Protein abundance in an ST73 Escherichia coli clinical isolate after a 1-hour ciprofloxacin exposure (1 to 293 of 1465)

This clinical E. coli isolate belongs to sequence type ST73, the same sequence type as the reference strain ATCC 25922, and carries quinolone-resistance mechanisms that give low-level resistance. Exponential-phase cultures in LB broth were exposed for 1 hour to ciprofloxacin at the isolate's minimal inhibitory concentration, and whole-cell proteins were analysed. Ciprofloxacin damages DNA by trapping gyrase and topoisomerase IV.

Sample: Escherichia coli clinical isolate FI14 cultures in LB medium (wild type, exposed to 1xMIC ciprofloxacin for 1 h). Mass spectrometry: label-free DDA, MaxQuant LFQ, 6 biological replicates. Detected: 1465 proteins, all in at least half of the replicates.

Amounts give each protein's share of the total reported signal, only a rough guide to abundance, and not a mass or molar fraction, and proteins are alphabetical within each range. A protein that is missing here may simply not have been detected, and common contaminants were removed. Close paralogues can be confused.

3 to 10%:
{"gene or accession": "ECFI4_03630", "name": "elongation factor Tu"}

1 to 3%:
{"gene": "aceE", "protein name": "Pyruvate dehydrogenase (Acetyl-transferring), homodimeric type"}
{"gene": "atpD", "protein name": "F0F1 ATP synthase subunit beta"}
{"gene": "FAZ83_05170", "protein name": "Phosphopyruvate hydratase"}
{"gene": "FAZ83_16760", "protein name": "Trigger factor"}
{"gene": "fusA", "protein name": "Elongation factor G"}
{"gene": "gapA", "protein name": "Glyceraldehyde-3-phosphate dehydrogenase"}
{"gene": "groL", "protein name": "Chaperonin GroEL"}
{"gene": "ompA", "protein name": "Porin OmpA"}
{"gene": "rplA", "protein name": "50S ribosomal protein L1"}
{"gene": "rplB", "protein name": "50S ribosomal protein L2"}
{"gene": "rplI", "protein name": "50S ribosomal protein L9"}
{"gene": "rpoB", "protein name": "DNA-directed RNA polymerase subunit beta"}
{"gene": "rpoC", "protein name": "DNA-directed RNA polymerase subunit beta"}
{"gene": "rpsA", "protein name": "30S ribosomal protein S1"}
{"gene": "rpsC", "protein name": "30S ribosomal protein S3"}
{"gene": "rpsD", "protein name": "30S ribosomal protein S4"}
{"gene": "rpsE", "protein name": "30S ribosomal protein S5"}
{"gene": "rpsG", "protein name": "30S ribosomal protein S7"}

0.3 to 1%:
{"gene": "aceF", "name": "Acetyltransferase component of pyruvate dehydrogenase complex"}
{"gene": "acpP", "name": "Acyl carrier protein"}
{"gene": "adhE", "name": "Bifunctional acetaldehyde-CoA/alcohol dehydrogenase"}
{"gene": "ahpC", "name": "Alkyl hydroperoxide reductase subunit C"}
{"gene": "atpA", "name": "F0F1 ATP synthase subunit alpha"}
{"gene": "cspA", "name": "RNA chaperone/antiterminator CspA"}
{"gene": "dnaK", "name": "Molecular chaperone DnaK"}
{"gene": "FAZ83_00825", "name": "Phosphate acetyltransferase"}
{"gene": "FAZ83_00830", "name": "Acetate kinase"}
{"gene": "FAZ83_02925", "name": "Pyruvate kinase I"}
{"gene": "FAZ83_04625", "name": "DEAD/DEAH family ATP-dependent RNA helicase"}
{"gene": "FAZ83_06040", "name": "Phosphoglycerate kinase"}
{"gene": "FAZ83_20270", "name": "Thiol peroxidase"}
{"gene": "FAZ83_20885", "name": "DNA-binding transcriptional regulator H-NS"}
{"gene": "FAZ83_21865", "name": "Glutamate--ammonia ligase"}
{"gene": "FAZ83_23035", "name": "PTS glucose transporter subunit IIA"}
{"gene": "fbaA", "name": "Class II fructose-bisphosphate aldolase"}
{"gene": "glmS", "name": "Glutamine--fructose-6-phosphate transaminase (Isomerizing)"}
{"gene": "gndA", "name": "NADP-dependent phosphogluconate dehydrogenase"}
{"gene": "groES", "name": "Co-chaperone GroES"}
{"gene": "hupA", "name": "DNA-binding protein HU-alpha"}
{"gene": "infB", "name": "Translation initiation factor IF-2"}
{"gene": "lpdA", "name": "Dihydrolipoyl dehydrogenase"}
{"gene": "nrdA", "name": "Ribonucleoside-diphosphate reductase subunit alpha"}
{"gene": "pflB", "name": "Formate C-acetyltransferase"}
{"gene": "pnp", "name": "Polyribonucleotide nucleotidyltransferase"}
{"gene": "rplC", "name": "50S ribosomal protein L3"}
{"gene": "rplD", "name": "50S ribosomal protein L4"}
{"gene": "rplE", "name": "50S ribosomal protein L5"}
{"gene": "rplF", "name": "50S ribosomal protein L6"}
{"gene": "rplJ", "name": "50S ribosomal protein L10"}
{"gene": "rplK", "name": "50S ribosomal protein L11"}
{"gene": "rplL", "name": "50S ribosomal protein L7/L12"}
{"gene": "rplM", "name": "50S ribosomal protein L13"}
{"gene": "rplN", "name": "50S ribosomal protein L14"}
{"gene": "rplO", "name": "50S ribosomal protein L15"}
{"gene": "rplP", "name": "50S ribosomal protein L16"}
{"gene": "rplQ", "name": "50S ribosomal protein L17"}
{"gene": "rplS", "name": "50S ribosomal protein L19"}
{"gene": "rplT", "name": "50S ribosomal protein L20"}
{"gene": "rplU", "name": "50S ribosomal protein L21"}
{"gene": "rplV", "name": "50S ribosomal protein L22"}
{"gene": "rplX", "name": "50S ribosomal protein L24"}
{"gene": "rplY", "name": "50S ribosomal protein L25"}
{"gene": "rpmB", "name": "50S ribosomal protein L28"}
{"gene": "rpmC", "name": "50S ribosomal protein L29"}
{"gene": "rpmD", "name": "50S ribosomal protein L30"}
{"gene": "rpmG", "name": "50S ribosomal protein L33"}
{"gene": "rpoA", "name": "DNA-directed RNA polymerase subunit alpha"}
{"gene": "rpsB", "name": "30S ribosomal protein S2"}
{"gene": "rpsF", "name": "30S ribosomal protein S6"}
{"gene": "rpsH", "name": "30S ribosomal protein S8"}
{"gene": "rpsI", "name": "30S ribosomal protein S9"}
{"gene": "rpsJ", "name": "30S ribosomal protein S10"}
{"gene": "rpsK", "name": "30S ribosomal protein S11"}
{"gene": "rpsM", "name": "30S ribosomal protein S13"}
{"gene": "rpsP", "name": "30S ribosomal protein S16"}
{"gene": "rpsS", "name": "30S ribosomal protein S19"}
{"gene": "rpsT", "name": "30S ribosomal protein S20"}
{"gene": "tsf", "name": "Elongation factor Ts"}
{"gene": "typA", "name": "Ribosome-dependent GTPase TypA"}

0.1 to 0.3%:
{"symbol": "accA", "name": "Acetyl-CoA carboxylase carboxyl transferase subunit alpha"}
{"symbol": "accC", "name": "Acetyl-CoA carboxylase biotin carboxylase subunit"}
{"symbol": "acnB", "name": "Bifunctional aconitate hydratase 2/2-methylisocitrate dehydratase"}
{"symbol": "acrA", "name": "Multidrug efflux RND transporter periplasmic adaptor subunit AcrA"}
{"symbol": "ahpF", "name": "Alkyl hydroperoxide reductase subunit F"}
{"symbol": "alaS", "name": "Alanine--tRNA ligase"}
{"symbol": "argS", "name": "Arginine--tRNA ligase"}
{"symbol": "asnS", "name": "Asparagine--tRNA ligase"}
{"symbol": "aspA", "name": "Aspartate ammonia-lyase"}
{"symbol": "aspS", "name": "Aspartate--tRNA ligase"}
{"symbol": "atpG", "name": "F0F1 ATP synthase subunit gamma"}
{"symbol": "atpH", "name": "F0F1 ATP synthase subunit delta"}
{"symbol": "bamA", "name": "Outer membrane protein assembly factor BamA"}
{"symbol": "cspE", "name": "Transcription antiterminator/RNA stability regulator CspE"}
{"symbol": "cysK", "name": "Cysteine synthase A"}
{"symbol": "deoB", "name": "Phosphopentomutase"}
{"symbol": "deoD", "name": "Purine-nucleoside phosphorylase"}
{"symbol": "dps", "name": "DNA starvation/stationary phase protection protein Dps"}
{"symbol": "efp", "name": "Elongation factor P"}
{"symbol": "ettA", "name": "Energy-dependent translational throttle protein EttA"}
{"symbol": "fabB", "name": "Beta-ketoacyl-ACP synthase I"}
{"symbol": "fabD", "name": "ACP S-malonyltransferase"}
{"symbol": "fabF", "name": "Beta-ketoacyl-ACP synthase II"}
{"symbol": "fabG", "name": "3-oxoacyl-ACP reductase FabG"}
{"symbol": "fabI", "name": "Enoyl-ACP reductase FabI"}
{"symbol": "FAZ83_01125", "name": "Ribonucleoside-diphosphate reductase 1 subunit beta"}
{"symbol": "FAZ83_02035", "name": "KHG/KDPG aldolase"}
{"symbol": "FAZ83_05045", "name": "Rod shape-determining protein"}
{"symbol": "FAZ83_06575", "name": "Ribosome recycling factor"}
{"symbol": "FAZ83_07620", "name": "Uracil phosphoribosyltransferase"}
{"symbol": "FAZ83_07985", "name": "Nucleoside-diphosphate kinase"}
{"symbol": "FAZ83_08045", "name": "IscS subfamily cysteine desulfurase"}
{"symbol": "FAZ83_08150", "name": "Serine hydroxymethyltransferase"}
{"symbol": "FAZ83_09185", "name": "Glucose-6-phosphate isomerase"}
{"symbol": "FAZ83_14980", "name": "Ribonuclease E"}
{"symbol": "FAZ83_15965", "name": "Inorganic diphosphatase"}
{"symbol": "FAZ83_16770", "name": "ATP-dependent Clp protease ATP-binding subunit ClpX"}
{"symbol": "FAZ83_16775", "name": "Lon protease"}
{"symbol": "FAZ83_22845", "name": "NADP-dependent isocitrate dehydrogenase"}
{"symbol": "fdnG", "name": "Formate dehydrogenase-N subunit alpha"}
{"symbol": "fkpA", "name": "FKBP-type peptidyl-prolyl cis-trans isomerase"}
{"symbol": "ftsH", "name": "ATP-dependent zinc metalloprotease FtsH"}
{"symbol": "ftsZ", "name": "Cell division protein FtsZ"}
{"symbol": "glnS", "name": "Glutamine--tRNA ligase"}
{"symbol": "gltX", "name": "Glutamate--tRNA ligase"}
{"symbol": "glyS", "name": "Glycine--tRNA ligase subunit beta"}
{"symbol": "gpmA", "name": "2,3-diphosphoglycerate-dependent phosphoglycerate mutase"}
{"symbol": "gpmM", "name": "2,3-bisphosphoglycerate-independent phosphoglycerate mutase"}
{"symbol": "grcA", "name": "Autonomous glycyl radical cofactor GrcA"}
{"symbol": "guaA", "name": "Glutamine-hydrolyzing GMP synthase"}
{"symbol": "guaB", "name": "IMP dehydrogenase"}
{"symbol": "gyrA", "name": "DNA topoisomerase (ATP-hydrolyzing) subunit A"}
{"symbol": "gyrB", "name": "DNA topoisomerase (ATP-hydrolyzing) subunit B"}
{"symbol": "hemY", "name": "Protoheme IX biogenesis protein HemY"}
{"symbol": "hslU", "name": "HslU--HslV peptidase ATPase subunit"}
{"symbol": "htpG", "name": "Molecular chaperone HtpG"}
{"symbol": "hupB", "name": "DNA-binding protein HU-beta"}
{"symbol": "ileS", "name": "Isoleucine--tRNA ligase"}
{"symbol": "infC", "name": "Translation initiation factor IF-3"}
{"symbol": "katG", "name": "Catalase/peroxidase HPI"}
{"symbol": "kdsA", "name": "3-deoxy-8-phosphooctulonate synthase"}
{"symbol": "leuS", "name": "Leucine--tRNA ligase"}
{"symbol": "lysS", "name": "Lysine--tRNA ligase"}
{"symbol": "malE", "name": "Maltose/maltodextrin ABC transporter substrate-binding protein MalE"}
{"symbol": "mdh", "name": "Malate dehydrogenase"}
{"symbol": "metG", "name": "Methionine--tRNA ligase"}
{"symbol": "metK", "name": "Methionine adenosyltransferase"}
{"symbol": "metQ", "name": "Methionine ABC transporter substrate-binding lipoprotein MetQ"}
{"symbol": "nusA", "name": "Transcription termination/antitermination protein NusA"}
{"symbol": "nusG", "name": "Transcription termination/antitermination protein NusG"}
{"symbol": "odhB", "name": "2-oxoglutarate dehydrogenase complex dihydrolipoyllysine-residue succinyltransferase"}
{"symbol": "pepD", "name": "Cytosol nonspecific dipeptidase"}
{"symbol": "pfkA", "name": "6-phosphofructokinase"}
{"symbol": "pheT", "name": "Phenylalanine--tRNA ligase subunit beta"}
{"symbol": "proS", "name": "Proline--tRNA ligase"}
{"symbol": "ptsI", "name": "Phosphoenolpyruvate-protein phosphotransferase PtsI"}
{"symbol": "purA", "name": "Adenylosuccinate synthase"}
{"symbol": "pyrG", "name": "CTP synthase (Glutamine hydrolyzing)"}
{"symbol": "recA", "name": "Recombinase RecA"}
{"symbol": "rfaD", "name": "ADP-glyceromanno-heptose 6-epimerase"}
{"symbol": "rho", "name": "Transcription termination factor Rho"}
{"symbol": "ribE", "name": "6,7-dimethyl-8-ribityllumazine synthase"}
{"symbol": "rplR", "name": "50S ribosomal protein L18"}
{"symbol": "rplW", "name": "50S ribosomal protein L23"}
{"symbol": "rpmA", "name": "50S ribosomal protein L27"}
{"symbol": "rpmH", "name": "50S ribosomal protein L34"}
{"symbol": "rpsL", "name": "30S ribosomal protein S12"}
{"symbol": "rpsN", "name": "30S ribosomal protein S14"}
{"symbol": "rpsO", "name": "30S ribosomal protein S15"}
{"symbol": "rpsR", "name": "30S ribosomal protein S18"}
{"symbol": "rpsU", "name": "30S ribosomal protein S21"}
{"symbol": "secA", "name": "Preprotein translocase subunit SecA"}
{"symbol": "secB", "name": "Protein-export chaperone SecB"}
{"symbol": "secD", "name": "Protein translocase subunit SecD"}
{"symbol": "serS", "name": "Serine--tRNA ligase"}
{"symbol": "skp", "name": "Molecular chaperone Skp"}
{"symbol": "sodA", "name": "Superoxide dismutase"}
{"symbol": "sspA", "name": "Stringent starvation protein A"}
{"symbol": "tal", "name": "Transaldolase"}
{"symbol": "tkt", "name": "Transketolase"}
{"symbol": "tolC", "name": "Outer membrane channel protein TolC"}
{"symbol": "tpiA", "name": "Triose-phosphate isomerase"}
{"symbol": "trpS", "name": "Tryptophan--tRNA ligase"}
{"symbol": "trxA", "name": "Thioredoxin TrxA"}
{"symbol": "trxB", "name": "Thioredoxin-disulfide reductase"}
{"symbol": "valS", "name": "Valine--tRNA ligase"}
{"symbol": "ychF", "name": "Redox-regulated ATPase YchF"}

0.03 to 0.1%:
{"gene": "accB", "description": "Acetyl-CoA carboxylase biotin carboxyl carrier protein"}
{"gene": "aphA", "description": "Class B acid phosphatase"}
{"gene": "atpC", "description": "F0F1 ATP synthase subunit epsilon"}
{"gene": "atpF", "description": "F0F1 ATP synthase subunit B"}
{"gene": "bamC", "description": "Outer membrane protein assembly factor BamC"}
{"gene": "btuB", "description": "TonB-dependent vitamin B12 receptor BtuB"}
{"gene": "clpB", "description": "ATP-dependent chaperone ClpB"}
{"gene": "clpP", "description": "ATP-dependent Clp endopeptidase proteolytic subunit ClpP"}
{"gene": "cpsG", "description": "Phosphomannomutase CpsG"}
{"gene": "cydA", "description": "Cytochrome ubiquinol oxidase subunit I"}
{"gene": "cysS", "description": "Cysteine--tRNA ligase"}
{"gene": "dacA", "description": "D-alanyl-D-alanine carboxypeptidase DacA"}
{"gene": "dapD", "description": "2,3,4,5-tetrahydropyridine-2,6-dicarboxylate N-succinyltransferase"}
{"gene": "der", "description": "Ribosome biogenesis GTPase Der"}
{"gene": "fabA", "description": "Bifunctional 3-hydroxydecanoyl-ACP dehydratase/trans-2-decenoyl-ACP isomerase"}
{"gene": "FAZ83_02015", "description": "Pyruvate kinase II"}
{"gene": "FAZ83_03040", "description": "Grx4 family monothiol glutaredoxin"}
{"gene": "FAZ83_03245", "description": "DUF945 domain-containing protein"}
{"gene": "FAZ83_03295", "description": "DUF1471 domain-containing protein"}
{"gene": "FAZ83_03810", "description": "Bifunctional glutathionylspermidine amidase/synthase"}
{"gene": "FAZ83_06205", "description": "Oxidative damage protection protein"}
{"gene": "FAZ83_09360", "description": "Single-stranded DNA-binding protein SSB1"}
{"gene": "FAZ83_10970", "description": "Iron-sulfur cluster biogenesis protein NfuA"}
{"gene": "FAZ83_11285", "description": "Peptidylprolyl isomerase"}
{"gene": "FAZ83_12310", "description": "Aspartate/tyrosine/aromatic aminotransferase"}
{"gene": "FAZ83_12425", "description": "30S ribosomal protein S12 methylthiotransferase accessory protein YcaO"}
{"gene": "FAZ83_14490", "description": "Uridine phosphorylase"}
{"gene": "FAZ83_14675", "description": "Iron uptake system protein EfeO"}
{"gene": "FAZ83_15015", "description": "Ketoacyl-ACP synthase III"}
{"gene": "FAZ83_15875", "description": "FKBP-type peptidyl-prolyl cis-trans isomerase"}
{"gene": "FAZ83_16710", "description": "YajQ family cyclic di-GMP-binding protein"}
{"gene": "FAZ83_16740", "description": "Cytochrome o ubiquinol oxidase subunit II"}
{"gene": "FAZ83_16890", "description": "Multidrug efflux RND transporter permease subunit"}
{"gene": "FAZ83_16935", "description": "YbaB/EbfC family nucleoid-associated protein"}
{"gene": "FAZ83_16950", "description": "Adenylate kinase"}
{"gene": "FAZ83_17515", "description": "DUF496 family protein"}
{"gene": "FAZ83_18805", "description": "Ribose-phosphate pyrophosphokinase"}
{"gene": "FAZ83_22145", "description": "Signal recognition particle protein"}
{"gene": "FAZ83_23545", "description": "L-threonine 3-dehydrogenase"}
{"gene": "FAZ83_23645", "description": "Alpha-D-glucose phosphate-specific phosphoglucomutase"}
{"gene": "FAZ83_24175", "description": "NADH dehydrogenase"}
{"gene": "fhuA", "description": "Ferrichrome porin FhuA"}
{"gene": "fis", "description": "DNA-binding transcriptional regulator Fis"}
{"gene": "ftnA", "description": "Non-heme ferritin"}
{"gene": "galU", "description": "UTP--glucose-1-phosphate uridylyltransferase GalU"}
{"gene": "glmM", "description": "Phosphoglucosamine mutase"}
{"gene": "glmU", "description": "Bifunctional UDP-N-acetylglucosamine diphosphorylase/glucosamine-1-phosphate N-acetyltransferase GlmU"}
{"gene": "glnH", "description": "Glutamine ABC transporter substrate-binding protein GlnH"}
{"gene": "glyQ", "description": "Glycine--tRNA ligase subunit alpha"}
{"gene": "greA", "description": "Transcription elongation factor GreA"}
{"gene": "grpE", "description": "Nucleotide exchange factor GrpE"}
{"gene": "hemL", "description": "Glutamate-1-semialdehyde-2,1-aminomutase"}
{"gene": "hflC", "description": "Protease modulator HflC"}
{"gene": "hisS", "description": "Histidine--tRNA ligase"}
{"gene": "hldE", "description": "Bifunctional D-glycero-beta-D-manno-heptose-7-phosphate kinase/D-glycero-beta-D-manno-heptose 1-phosphate adenylyltransferase HldE"}
{"gene": "hscA", "description": "Fe-S protein assembly chaperone HscA"}
{"gene": "infA", "description": "Translation initiation factor IF-1"}
{"gene": "kbl", "description": "Glycine C-acetyltransferase"}
{"gene": "ldtB", "description": "L,D-transpeptidase"}
{"gene": "lepA", "description": "Elongation factor 4"}
{"gene": "lipA", "description": "Lipoyl synthase"}
{"gene": "luxS", "description": "S-ribosylhomocysteine lyase"}
{"gene": "malP", "description": "Maltodextrin phosphorylase"}
{"gene": "manX", "description": "PTS mannose transporter subunit IIAB"}
{"gene": "miaB", "description": "tRNA (N6-isopentenyl adenosine(37)-C2)-methylthiotransferase MiaB"}
{"gene": "minD", "description": "Septum site-determining protein MinD"}
{"gene": "mnmG", "description": "tRNA uridine-5-carboxymethylaminomethyl(34) synthesis enzyme MnmG"}
{"gene": "mukB", "description": "Chromosome partition protein MukB"}
{"gene": "murA", "description": "UDP-N-acetylglucosamine 1-carboxyvinyltransferase"}
{"gene": "nanA", "description": "N-acetylneuraminate lyase"}
{"gene": "nifJ", "description": "Pyruvate:ferredoxin (Flavodoxin) oxidoreductase"}
{"gene": "nuoC", "description": "NADH-quinone oxidoreductase subunit C/D"}
{"gene": "nuoF", "description": "NADH-quinone oxidoreductase subunit NuoF"}
{"gene": "nuoG", "description": "NADH-quinone oxidoreductase subunit NuoG"}
{"gene": "ompX", "description": "Outer membrane protein OmpX"}
{"gene": "pckA", "description": "Phosphoenolpyruvate carboxykinase (ATP)"}
{"gene": "pepB", "description": "Aminopeptidase PepB"}
{"gene": "pheS", "description": "Phenylalanine--tRNA ligase subunit alpha"}
{"gene": "polA", "description": "DNA polymerase I"}
{"gene": "potD", "description": "Spermidine/putrescine ABC transporter substrate-binding protein PotD"}
{"gene": "ppiD", "description": "Peptidylprolyl isomerase"}
{"gene": "prlC", "description": "Oligopeptidase A"}
{"gene": "proQ", "description": "RNA chaperone ProQ"}
{"gene": "ptsH", "description": "Phosphocarrier protein Hpr"}
{"gene": "purB", "description": "Adenylosuccinate lyase"}
{"gene": "rapA", "description": "RNA polymerase-associated protein RapA"}
{"gene": "rhlB", "description": "ATP-dependent RNA helicase RhlB"}
{"gene": "rpmE", "description": "50S ribosomal protein L31"}
{"gene": "rpmF", "description": "50S ribosomal protein L32"}
{"gene": "rpoD", "description": "RNA polymerase sigma factor RpoD"}
{"gene": "rpoZ", "description": "DNA-directed RNA polymerase subunit omega"}
{"gene": "sodB", "description": "Superoxide dismutase"}
{"gene": "speA", "description": "Biosynthetic arginine decarboxylase"}
{"gene": "speB", "description": "Agmatinase"}
{"gene": "speF", "description": "Ornithine decarboxylase SpeF"}
{"gene": "sucA", "description": "2-oxoglutarate dehydrogenase E1 component"}
{"gene": "sucC", "description": "ADP-forming succinate--CoA ligase subunit beta"}
{"gene": "suhB", "description": "Inositol-1-monophosphatase"}
{"gene": "thrS", "description": "Threonine--tRNA ligase"}
{"gene": "tolB", "description": "Tol-Pal system protein TolB"}
{"gene": "tyrS", "description": "Tyrosine--tRNA ligase"}
{"gene": "uvrA", "description": "Excinuclease ABC subunit UvrA"}
{"gene": "yajC", "description": "Preprotein translocase subunit YajC"}
{"gene": "yidC", "description": "Membrane protein insertase YidC"}
{"gene": "zapB", "description": "Septal ring assembly protein ZapB"}
{"gene": "zwf", "description": "Glucose-6-phosphate dehydrogenase"}

Elongation factor Tu leads a list dominated by ribosomal proteins and translation factors, followed by glycolytic and pyruvate-metabolism enzymes, chaperones and the major outer-membrane protein OmpA.